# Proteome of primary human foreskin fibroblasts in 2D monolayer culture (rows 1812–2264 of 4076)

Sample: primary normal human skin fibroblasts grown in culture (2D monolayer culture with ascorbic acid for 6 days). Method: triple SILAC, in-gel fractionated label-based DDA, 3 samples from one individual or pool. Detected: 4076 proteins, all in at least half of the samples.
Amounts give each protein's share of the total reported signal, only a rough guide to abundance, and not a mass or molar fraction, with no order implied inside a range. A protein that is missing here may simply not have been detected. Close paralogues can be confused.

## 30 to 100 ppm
ABRAXAS2; AGK; AGO2; ANKLE2; ARHGEF12; CARMIL1; CCDC22; CDC42EP4; COPS7A; DNAJA3; EIF2B2; GTF3C2; KIF1C; LLGL1; LRRFIP2; MRPL37; MTAP; NCEH1; NF1; NFKB2; NRBP1; NUP188; PELO; PLRG1; PRDX4; PSMA3; PTPA.
QKI; RAB11FIP5; RAB34; RBMS2; RPRD2; SCAMP1; SERPINB5; SF3A2; SHMT1; SNTB2; TBK1; TOP2A; TRHDE; TRIM56; VPS4B; WASF2; WBP11; WDR36; YIPF5; ZC3H11A; ZC3H7B.

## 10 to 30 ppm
AACS; AARSD1; ABCC1; ABCD3; ACOT1/ACOT2; ACTBL2; ACTR1B; ADPGK; AFDN; AKAP8L; AKT1; ALDH1L1; ALDH4A1; ANKRD17; ANP32E; APLP2; APOE; APPL1.
ARHGAP21; ARHGAP29; ARHGEF18; ARHGEF7; ARID1B; ARMCX3; ARSA; ATG4B; ATP6V0D1; ATP6V1C1; BABAM1; BAZ2A; BICC1; BLMH; BMS1; BOD1L1; BROX; BTAF1.
C1orf198; C1QBP; C2CD5; CAB39; CAMSAP2; CC2D1B; CCDC50; CCDC93; CD276; CD2AP; CD2BP2; CD9; CDC42; CDC42EP1; CDH1; CELF1; CEP170B; CHAMP1.
CHCHD3; CHMP6; CIAO1; CIAPIN1; CKB; CLASP2; CLIP2; CLPB; CLTCL1; CMAS; CMTR1; CNOT11; CNOT3; COASY; COIL; COL4A1/COL4A5; COLEC12; COPE.
CPS1; CPSF3; CRELD2; CSNK2A2; CSRP2; CTCF; CTSK; CYB5R1; CYP51A1; DBT; DCPS; DDX41; DDX47; DDX54; DHX37; DIAPH2; DNAAF5; DNAJB6.
DNAJC2; DNMBP; DNTTIP2; DOCK1; DOCK10; DRG2; E9PSI1 (Transmembrane 9 superfamily member); EFEMP1; EHD3; EHMT1; EIF2B1; EIF2B3; EIF2B4; EIF2D; EML3; EPCAM; EPG5; ERC1.
ERGIC1; EXOC1; EXOC2; EXOC6B; FAM98A; FAR1; FDFT1; FDXR; FECH; FKBP5; FOCAD; FTO; GALNT2; GDF15; GGH; GIT2; GLUL; GOLGA5.
GOLPH3; GPHN; GPNMB; GPSM1; GREM1; GSK3B; GSTP1; GULP1; HACD3; HDAC6; HDAC7; HEBP2; HEXIM1; HIBCH; HIP1; HMGCS1; HMOX1; HMOX2.
HSD17B12; HSDL2; HSPA12A; HSPA4L; HTT; IDH3B; IGF2BP3; IGFBP5; IKBKB; IL6ST; IMPA1; IMPDH1; INTS1; IPO8; IRF9; IRGQ; ISYNA1; ITGB4.
ITPRID2; JAK1; KIF13A; KIF2C; KPNA1; L1CAM; LAD1; LARP7; LARS2; LBR; LEMD3; LIG1; LIMCH1; LIMD1; LOXL1; LRRC40; LSG1; LTBP2.
MAD1L1; MAGT1; MAP4K4; MAP4K5; MCM3AP; MDC1; ME1; ME2; MEAK7; MEMO1; MORC3; MPDU1; MPDZ; MRI1; MRPS22; MTA1; MTCH1; MTCH2.
MTIF2; MVD; MXRA8; MYO5A; NAA10; NAPG; NCAPH; NCBP1; NDUFV1; NEDD1; NEU1; NFS1; NFXL1; NHERF1; NIFK; NIT1; NMI; NOL11.
NPC2; NPTN; NUMBL; NUP35; NUP37; NUP54; NUP62; NUP85; OGFR; OPLAH; OSBPL9; OXR1; PACSIN3; PAIP1; PAPOLA; PBRM1; PCMT1; PCOLCE.
PDE12; PDPR; PDXK; PEX1; PGAM5; PGP; PHF2; PI4KA; PIK3R1; PIP4K2A; PLCD1; PLEKHA6; PLEKHO2; PLPP3; POFUT1; POGLUT3; POLR1C; PPA2.
PPFIA1; PPL; PPM1A; PPM1F; PPP1CC; PPP2R5E; PPP4C; PRCP; PRKAA1; PSME4; PSMF1; PTCD3; PTPN6; PURA; PURB; PWP1; PYCR1; PYM1.
RAB1A; RAB5C; RAB7A; RACGAP1; RAE1; RANBP9; RAPH1; RB1; RBM12B; RBM22; RBM34; RBM6; RCN2; REEP5; REPS1; RER1; RFC5; RIC8A.
RIF1; RNF214; RNF31; RPF2; RPL23; RPL26/RPL26L1; RPL34; RPS11; RPS14; RPS24; RPS6KA1; RPTOR; RRP9; RRS1; S100A4; SAMM50; SAP130; SARS2.
SCAF4; SCUBE3; SDC4; SDF4; SDHB; SEH1L; SETX; SHC1; SIRPA; SKIC8; SMARCE1; SMNDC1; SNAP29; SNRNP40; SNRPB/SNRPN; SNX17; SPATS2; SPCS2.
SPECC1L; SPTBN2; SRGAP1; SRPK2; SRR; SRSF9; SSH3; SSR1; SSRP1; STAG2; STAM; STARD13; STING1; STK3; STK39; STRN4; STUB1; STX12.
STX7; SUGP2; SUN1; SUPV3L1; TAOK3; TAP2; TBC1D2; TBC1D5; TBCC; TBCE; TCEAL3/TCEAL6/TCEAL5; TCIRG1; TECR; THOC2; THOC5; TJAP1; TMF1; TNPO2.
TOM1; TOR1AIP2; TRAPPC8; TRIM32; TRIM33; TRIM47; TRIP4; TRMT1; TRMT10C; TSG101; TSNAX; TTC28; TTK; TUBGCP2; TYMP; U2SURP; UBE3A; UBFD1.
UBR1; UCHL3; UCHL5; UPF3B; USP39; USP4; USP48; UTP14A; VAC14; VPS51; VWA8; WAPL; WASL; WDR18; WDR5; WDR6; WDR64; WDR82.
XRCC1; YTHDC2; ZC3H7A; ZFP91; ZFYVE26; ZMYM4; ZNF185; ZNF428; ZNFX1.